## 3-isopropylmalate dehydratase small subunit (leuD) in Staphylococcus aureus [Q2FF64]

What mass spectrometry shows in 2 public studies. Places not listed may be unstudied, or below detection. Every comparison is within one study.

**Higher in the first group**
- Staphylococcus aureus JE2 (MRSA) cultures grown on agar; growth in milk vs growth on BHI: quantified only in Milk (n=5)
- Staphylococcus aureus JE2 (MRSA) cultures grown on agar; growth in milk vs growth on bovine serum: quantified only in Milk (n=5)

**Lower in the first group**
- S. aureus Newman cultured in TSB; crizotinib (0.5x MIC, 2 h) vs untreated: 1.6x (n=3)